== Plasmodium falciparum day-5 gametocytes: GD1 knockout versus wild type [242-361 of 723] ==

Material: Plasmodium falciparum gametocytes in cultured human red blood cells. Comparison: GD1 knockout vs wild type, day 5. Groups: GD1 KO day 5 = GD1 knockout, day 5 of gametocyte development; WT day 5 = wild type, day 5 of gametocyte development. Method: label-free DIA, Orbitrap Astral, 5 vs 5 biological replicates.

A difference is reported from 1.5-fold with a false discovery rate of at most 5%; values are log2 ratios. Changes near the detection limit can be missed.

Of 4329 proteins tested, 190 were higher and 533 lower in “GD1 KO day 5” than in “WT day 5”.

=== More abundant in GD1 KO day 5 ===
{"symbol": "PF3D7_1241600", "name": "Mitochondrial carrier protein, putative", "log2_ratio": "+0.7", "consistent_replicates": "5/5", "q": 0.002}
{"symbol": "PF3D7_1133800", "name": "RNA (Uracil-5-)methyltransferase, putative", "log2_ratio": "+0.7", "consistent_replicates": "5/5", "q": "9e-07"}
{"symbol": "PF3D7_0413500", "name": "Serine/threonine-protein phosphatase PGAM5, mitochondrial", "log2_ratio": "+0.7", "consistent_replicates": "5/5", "q": "7e-07"}
{"symbol": "PF3D7_0727700", "name": "Uncharacterized protein", "log2_ratio": "+0.7", "consistent_replicates": "5/5", "q": 0.0003}
{"symbol": "PF3D7_0613800", "name": "AP2 domain transcription factor, putative", "log2_ratio": "+0.7", "consistent_replicates": "5/5", "q": "1e-08"}
{"symbol": "PF3D7_1243500", "name": "Vacuolar-sorting protein SNF7, putative", "log2_ratio": "+0.7", "consistent_replicates": "5/5", "q": "7e-05"}
{"symbol": "PF3D7_1458700", "name": "Exonuclease V, mitochondrial, putative", "log2_ratio": "+0.7", "consistent_replicates": "5/5", "q": 0.001}
{"symbol": "PF3D7_0903300", "name": "Uncharacterized protein", "log2_ratio": "+0.7", "consistent_replicates": "5/5", "q": 0.0006}
{"symbol": "PF3D7_0912000", "name": "Uncharacterized protein", "log2_ratio": "+0.7", "consistent_replicates": "5/5", "q": 0.0006}
{"symbol": "PF3D7_1440100", "name": "Rad21/Rec8-like protein N-terminal domain-containing protein", "log2_ratio": "+0.7", "consistent_replicates": "5/5", "q": 0.0004}
{"symbol": "PF3D7_1449400", "name": "Crossover junction endonuclease MUS81", "log2_ratio": "+0.7", "consistent_replicates": "5/5", "q": 0.003}
{"symbol": "PF3D7_0315400", "name": "Uncharacterized protein", "log2_ratio": "+0.7", "consistent_replicates": "5/5", "q": "5e-05"}
{"symbol": "PF3D7_0812400", "name": "Importin subunit alpha", "log2_ratio": "+0.7", "consistent_replicates": "5/5", "q": "2e-06"}
{"symbol": "PF3D7_0214300", "name": "Uncharacterized protein", "log2_ratio": "+0.7", "consistent_replicates": "5/5", "q": "1e-05"}
{"symbol": "PF3D7_1403100", "name": "Condensin complex subunit 1, putative", "log2_ratio": "+0.7", "consistent_replicates": "5/5", "q": "4e-06"}
{"symbol": "PF3D7_0623500", "name": "Superoxide dismutase [Fe]", "log2_ratio": "+0.7", "consistent_replicates": "5/5", "q": 0.0006}
{"symbol": "PF3D7_0622500", "name": "16S rRNA (uracil(1498)-N(3))-methyltransferase", "log2_ratio": "+0.7", "consistent_replicates": "5/5", "q": 0.0002}
{"symbol": "PF3D7_0902800", "name": "Serine repeat antigen 9", "log2_ratio": "+0.7", "consistent_replicates": "5/5", "q": 0.007}
{"symbol": "PF3D7_1349300", "name": "Tyrosine kinase-like protein", "log2_ratio": "+0.7", "consistent_replicates": "5/5", "q": "8e-07"}
{"symbol": "PF3D7_1427300", "name": "t-SNARE coiled-coil homology domain-containing protein", "log2_ratio": "+0.7", "consistent_replicates": "5/5", "q": "1e-08"}
{"symbol": "PF3D7_1334600", "name": "MSP7-like protein", "log2_ratio": "+0.7", "consistent_replicates": "5/5", "q": 0.0001}
{"symbol": "PF3D7_1427100", "name": "Lipase, putative", "log2_ratio": "+0.7", "consistent_replicates": "5/5", "q": 0.0004}
{"symbol": "PF3D7_1130700", "name": "Structural maintenance of chromosomes protein 1, putative", "log2_ratio": "+0.7", "consistent_replicates": "5/5", "q": "5e-08"}
{"symbol": "PF3D7_0407700", "name": "Uncharacterized protein", "log2_ratio": "+0.7", "consistent_replicates": "5/5", "q": "7e-05"}
{"symbol": "PF3D7_1304200.1", "name": "Magnesium transporter", "log2_ratio": "+0.7", "consistent_replicates": "5/5", "q": "8e-06"}
{"symbol": "PF3D7_0904100", "name": "AP-4 complex subunit epsilon, putative", "log2_ratio": "+0.7", "consistent_replicates": "5/5", "q": "5e-08"}
{"symbol": "PF3D7_0927600", "name": "RNA-binding protein, putative", "log2_ratio": "+0.7", "consistent_replicates": "5/5", "q": "2e-06"}
{"symbol": "PF3D7_0820100", "name": "RNA-binding protein, putative", "log2_ratio": "+0.7", "consistent_replicates": "5/5", "q": 0.03}
{"symbol": "PF3D7_0815700", "name": "Ubiquitin", "log2_ratio": "+0.7", "consistent_replicates": "5/5", "q": "2e-05"}
{"symbol": "PF3D7_1430700", "name": "Glutamate dehydrogenase", "log2_ratio": "+0.7", "consistent_replicates": "5/5", "q": "6e-06"}
{"symbol": "PF3D7_0404300", "name": "RanBD1 domain-containing protein", "log2_ratio": "+0.7", "consistent_replicates": "5/5", "q": "3e-05"}
{"symbol": "PF3D7_0415700", "name": "Uncharacterized protein", "log2_ratio": "+0.7", "consistent_replicates": "5/5", "q": 0.0006}
{"symbol": "PF3D7_0618600", "name": "Rhomboid-like protease", "log2_ratio": "+0.7", "consistent_replicates": "4/5", "q": 0.03}
{"symbol": "PF3D7_1134700", "name": "DNA-directed RNA polymerase subunit beta", "log2_ratio": "+0.7", "consistent_replicates": "5/5", "q": "1e-06"}
{"symbol": "PF3D7_1125900", "name": "XTBD domain-containing protein, putative", "log2_ratio": "+0.7", "consistent_replicates": "5/5", "q": "2e-05"}
{"symbol": "PF3D7_0301400", "name": "Uncharacterized protein", "log2_ratio": "+0.7", "consistent_replicates": "5/5", "q": 0.001}
{"symbol": "PF3D7_0722600", "name": "U3 small nucleolar RNA-associated protein 7, putative", "log2_ratio": "+0.7", "consistent_replicates": "5/5", "q": "2e-06"}
{"symbol": "PF3D7_1322300", "name": "BRCT domain-containing protein", "log2_ratio": "+0.7", "consistent_replicates": "5/5", "q": "1e-06"}
{"symbol": "PF3D7_0921000.1", "name": "Ubiquitin-conjugating enzyme E2, putative", "log2_ratio": "+0.7", "consistent_replicates": "5/5", "q": 0.02}
{"symbol": "PF3D7_0509400", "name": "DNA-directed RNA polymerase subunit", "log2_ratio": "+0.7", "consistent_replicates": "5/5", "q": "1e-05"}
{"symbol": "PF3D7_0416300", "name": "DNA helicase MCM9, putative", "log2_ratio": "+0.7", "consistent_replicates": "5/5", "q": 0.02}
{"symbol": "PF3D7_1245300", "name": "NEDD8-conjugating enzyme UBC12, putative", "log2_ratio": "+0.6", "consistent_replicates": "5/5", "q": 0.03}
{"symbol": "PF3D7_0423100", "name": "AP complex subunit sigma", "log2_ratio": "+0.6", "consistent_replicates": "5/5", "q": 0.001}
{"symbol": "PF3D7_1363700", "name": "indole-3-glycerol-phosphate synthase", "log2_ratio": "+0.6", "consistent_replicates": "5/5", "q": 0.01}
{"symbol": "PF3D7_0305900", "name": "Uncharacterized protein", "log2_ratio": "+0.6", "consistent_replicates": "5/5", "q": 0.04}
{"symbol": "PF3D7_0626200", "name": "Uncharacterized protein", "log2_ratio": "+0.6", "consistent_replicates": "5/5", "q": 0.0003}
{"symbol": "PF3D7_0510500", "name": "DNA topoisomerase 1", "log2_ratio": "+0.6", "consistent_replicates": "5/5", "q": "4e-07"}
{"symbol": "PF3D7_1352000", "name": "GTP-binding protein, putative", "log2_ratio": "+0.6", "consistent_replicates": "5/5", "q": "1e-05"}
{"symbol": "PF3D7_0405700", "name": "histidinol-phosphate transaminase", "log2_ratio": "+0.6", "consistent_replicates": "5/5", "q": "6e-07"}
{"symbol": "PF3D7_1002300", "name": "Uncharacterized protein", "log2_ratio": "+0.6", "consistent_replicates": "5/5", "q": 0.05}
{"symbol": "PFD0685c", "name": "Structural maintenance of chromosomes protein 3 homolog", "log2_ratio": "+0.6", "consistent_replicates": "5/5", "q": "3e-08"}
{"symbol": "PF3D7_0526700", "name": "Uncharacterized protein", "log2_ratio": "+0.6", "consistent_replicates": "5/5", "q": "2e-05"}
{"symbol": "PF3D7_1302100", "name": "Gamete antigen 27/25", "log2_ratio": "+0.6", "consistent_replicates": "5/5", "q": 0.007}
{"symbol": "PF3D7_1022800", "name": "4-hydroxy-3-methylbut-2-en-1-yl diphosphate synthase (ferredoxin), chloroplastic", "log2_ratio": "+0.6", "consistent_replicates": "5/5", "q": "3e-05"}
{"symbol": "PF3D7_1366000", "name": "Uncharacterized protein", "log2_ratio": "+0.6", "consistent_replicates": "5/5", "q": 0.01}
{"symbol": "PF3D7_1350500", "name": "OTU domain-containing protein", "log2_ratio": "+0.6", "consistent_replicates": "5/5", "q": "4e-06"}
{"symbol": "PF3D7_1315300", "name": "Uncharacterized protein", "log2_ratio": "+0.6", "consistent_replicates": "5/5", "q": "2e-05"}
{"symbol": "PF3D7_0614000", "name": "Thiamine-phosphate synthase, putative", "log2_ratio": "+0.6", "consistent_replicates": "5/5", "q": 0.0001}
{"symbol": "FEN1", "name": "Flap endonuclease 1", "log2_ratio": "+0.6", "consistent_replicates": "5/5", "q": "1e-07"}
{"symbol": "PF3D7_1114500", "name": "Uncharacterized protein", "log2_ratio": "+0.6", "consistent_replicates": "5/5", "q": 0.001}

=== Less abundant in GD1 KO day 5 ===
{"gene_name": "PF3D7_0918400", "name": "EGF-like domain-containing protein", "log2_ratio": -1.5, "consistent_replicates": "5/5", "q": "3e-07"}
{"gene_name": "PF3D7_1106900", "name": "Uncharacterized protein", "log2_ratio": -1.5, "consistent_replicates": "5/5", "q": "4e-06"}
{"gene_name": "PF3D7_1016900", "name": "Early transcribed membrane protein 10.3", "log2_ratio": -1.5, "consistent_replicates": "5/5", "q": "6e-06"}
{"gene_name": "PF3D7_1475500", "name": "LCCL domain-containing protein", "log2_ratio": -1.5, "consistent_replicates": "5/5", "q": "5e-09"}
{"gene_name": "PF3D7_0810600", "name": "RNA helicase", "log2_ratio": -1.5, "consistent_replicates": "5/5", "q": "5e-10"}
{"gene_name": "PF3D7_1324600", "name": "Uncharacterized protein", "log2_ratio": -1.5, "consistent_replicates": "5/5", "q": "2e-09"}
{"gene_name": "PF3D7_1149100.2", "name": "Uncharacterized protein", "log2_ratio": -1.5, "consistent_replicates": "5/5", "q": "4e-08"}
{"gene_name": "PF3D7_1456400", "name": "Uncharacterized protein", "log2_ratio": -1.5, "consistent_replicates": "5/5", "q": "7e-08"}
{"gene_name": "PF3D7_1428500", "name": "Protein kinase, putative", "log2_ratio": -1.5, "consistent_replicates": "5/5", "q": "3e-08"}
{"gene_name": "PF3D7_1416000", "name": "Uncharacterized protein", "log2_ratio": -1.5, "consistent_replicates": "5/5", "q": "7e-05"}
{"gene_name": "PF3D7_1128600", "name": "CCR4-NOT transcription complex subunit 2, putative", "log2_ratio": -1.5, "consistent_replicates": "5/5", "q": "2e-11"}
{"gene_name": "PF3D7_0311400", "name": "Kinase-related protein PKRP, putative", "log2_ratio": -1.5, "consistent_replicates": "5/5", "q": "4e-05"}
{"gene_name": "PF3D7_1403800", "name": "Nuclear formin-like protein MISFIT, putative", "log2_ratio": -1.4, "consistent_replicates": "5/5", "q": "3e-10"}
{"gene_name": "PF3D7_1023600", "name": "DUF4200 domain-containing protein", "log2_ratio": -1.4, "consistent_replicates": "5/5", "q": 0.0007}
{"gene_name": "PF3D7_1125200", "name": "Ubiquitin-like domain-containing protein", "log2_ratio": -1.4, "consistent_replicates": "5/5", "q": "4e-10"}
{"gene_name": "PF3D7_0706600", "name": "Uncharacterized protein", "log2_ratio": -1.4, "consistent_replicates": "4/4", "q": 0.0007}
{"gene_name": "PF3D7_0527400", "name": "Uncharacterized protein", "log2_ratio": -1.4, "consistent_replicates": "5/5", "q": 0.01}
{"gene_name": "GAP45", "name": "Glideosome-associated protein 45", "log2_ratio": -1.4, "consistent_replicates": "5/5", "q": "1e-10"}
{"gene_name": "PF3D7_1006100", "name": "CCR4-NOT transcription complex subunit 5, putative", "log2_ratio": -1.4, "consistent_replicates": "5/5", "q": "3e-06"}
{"gene_name": "PF3D7_0612400", "name": "Uncharacterized protein", "log2_ratio": -1.4, "consistent_replicates": "5/5", "q": 0.0001}
{"gene_name": "K2", "name": "Potassium channel K2", "log2_ratio": -1.4, "consistent_replicates": "4/4", "q": 0.0001}
{"gene_name": "MAL8P1.12", "name": "Uncharacterized protein MAL8P1.12", "log2_ratio": -1.4, "consistent_replicates": "5/5", "q": "2e-07"}
{"gene_name": "PF3D7_0802900", "name": "Uncharacterized protein", "log2_ratio": -1.4, "consistent_replicates": "5/5", "q": "6e-08"}
{"gene_name": "PF3D7_1436500", "name": "GTP-binding protein, putative", "log2_ratio": -1.4, "consistent_replicates": "5/5", "q": 0.002}
{"gene_name": "PF3D7_0812900", "name": "Uncharacterized protein", "log2_ratio": -1.4, "consistent_replicates": "5/5", "q": 0.0003}
{"gene_name": "PF3D7_0605300", "name": "Aurora kinase", "log2_ratio": -1.4, "consistent_replicates": "5/5", "q": "6e-05"}
{"gene_name": "PF3D7_0718800", "name": "Uncharacterized protein", "log2_ratio": -1.4, "consistent_replicates": "3/3", "q": 0.01}
{"gene_name": "PF3D7_0423500", "name": "Glideosome associated protein with multiple membrane spans 2", "log2_ratio": -1.4, "consistent_replicates": "5/5", "q": "2e-07"}
{"gene_name": "PF3D7_1406800", "name": "Glideosome associated protein with multiple membrane spans 3", "log2_ratio": -1.4, "consistent_replicates": "5/5", "q": "7e-09"}
{"gene_name": "PF3D7_0801600", "name": "Uncharacterized protein", "log2_ratio": -1.4, "consistent_replicates": "5/5", "q": "7e-05"}
{"gene_name": "PF3D7_0504900", "name": "PPPDE domain-containing protein", "log2_ratio": -1.4, "consistent_replicates": "5/5", "q": "2e-08"}
{"gene_name": "PF3D7_1107600", "name": "Uncharacterized protein", "log2_ratio": -1.4, "consistent_replicates": "5/5", "q": 0.0002}
{"gene_name": "PF3D7_1205500", "name": "E3 ubiquitin-protein ligase CHFR", "log2_ratio": -1.3, "consistent_replicates": "5/5", "q": "1e-09"}
{"gene_name": "PF3D7_1005300", "name": "Uncharacterized protein", "log2_ratio": -1.3, "consistent_replicates": "2/2", "q": 0.04}
{"gene_name": "PF3D7_0604900", "name": "Uncharacterized protein", "log2_ratio": -1.3, "consistent_replicates": "5/5", "q": 0.002}
{"gene_name": "PF3D7_1107100", "name": "Nucleic acid binding protein, putative", "log2_ratio": -1.3, "consistent_replicates": "5/5", "q": "6e-09"}
{"gene_name": "PF3D7_1444100", "name": "MSP domain-containing protein", "log2_ratio": -1.3, "consistent_replicates": "5/5", "q": "1e-06"}
{"gene_name": "PF3D7_1471600", "name": "Uncharacterized protein", "log2_ratio": -1.3, "consistent_replicates": "5/5", "q": 0.0007}
{"gene_name": "PF3D7_0403900", "name": "SET domain protein, putative", "log2_ratio": -1.3, "consistent_replicates": "5/5", "q": "4e-08"}
{"gene_name": "PF3D7_0826200", "name": "Alpha/beta hydrolase, putative", "log2_ratio": -1.3, "consistent_replicates": "5/5", "q": 0.002}
{"gene_name": "PF3D7_0322600", "name": "G domain-containing protein", "log2_ratio": -1.3, "consistent_replicates": "5/5", "q": 0.0004}
{"gene_name": "PF3D7_1416600", "name": "Uncharacterized protein", "log2_ratio": -1.3, "consistent_replicates": "5/5", "q": "6e-10"}
{"gene_name": "PF3D7_0924600", "name": "Uncharacterized protein", "log2_ratio": -1.3, "consistent_replicates": "5/5", "q": "6e-09"}
{"gene_name": "PF3D7_0916000", "name": "Major facilitator superfamily domain-containing protein, putative", "log2_ratio": -1.2, "consistent_replicates": "5/5", "q": "1e-08"}
{"gene_name": "PF3D7_0312200", "name": "Tetratricopeptide repeat protein, putative", "log2_ratio": -1.2, "consistent_replicates": "5/5", "q": "2e-05"}
{"gene_name": "PF3D7_0409500", "name": "NAD(P)-binding protein, putative", "log2_ratio": -1.2, "consistent_replicates": "5/5", "q": "3e-10"}
{"gene_name": "PF3D7_1206500", "name": "Tat binding protein 1(TBP-1)-interacting protein, putative", "log2_ratio": -1.2, "consistent_replicates": "5/5", "q": 0.0002}
{"gene_name": "PF3D7_0215200", "name": "Uncharacterized protein", "log2_ratio": -1.2, "consistent_replicates": "4/4", "q": 0.004}
{"gene_name": "PF3D7_0827700", "name": "Magnesium transporter, putative", "log2_ratio": -1.2, "consistent_replicates": "5/5", "q": 0.0001}
{"gene_name": "PF3D7_0929600", "name": "G2 protein, putative", "log2_ratio": -1.2, "consistent_replicates": "5/5", "q": "3e-05"}
{"gene_name": "PF3D7_1141000", "name": "Uncharacterized protein", "log2_ratio": -1.2, "consistent_replicates": "5/5", "q": 0.0002}
{"gene_name": "PF3D7_1431800", "name": "Apyrase, putative", "log2_ratio": -1.2, "consistent_replicates": "5/5", "q": 0.001}
{"gene_name": "PF3D7_1005500", "name": "Regulator of nonsense transcripts 1, putative", "log2_ratio": -1.2, "consistent_replicates": "5/5", "q": "2e-08"}
{"gene_name": "GCbeta", "name": "Guanylate cyclase beta", "log2_ratio": -1.2, "consistent_replicates": "5/5", "q": "5e-07"}
{"gene_name": "PF3D7_0103800", "name": "Actin-related protein", "log2_ratio": -1.2, "consistent_replicates": "5/5", "q": 0.004}
{"gene_name": "PF3D7_1233400", "name": "Uncharacterized protein", "log2_ratio": -1.2, "consistent_replicates": "5/5", "q": "1e-05"}
{"gene_name": "PF3D7_0219100", "name": "Saccharopine dehydrogenase, putative", "log2_ratio": -1.2, "consistent_replicates": "5/5", "q": "3e-08"}
{"gene_name": "PF3D7_1126800", "name": "RNA-binding protein, putative", "log2_ratio": -1.2, "consistent_replicates": "5/5", "q": "2e-09"}
{"gene_name": "PF3D7_1440600", "name": "Protein SOC3, putative", "log2_ratio": -1.2, "consistent_replicates": "5/5", "q": "5e-05"}
{"gene_name": "PF3D7_1410100", "name": "Alpha/beta hydrolase, putative", "log2_ratio": -1.2, "consistent_replicates": "5/5", "q": "1e-06"}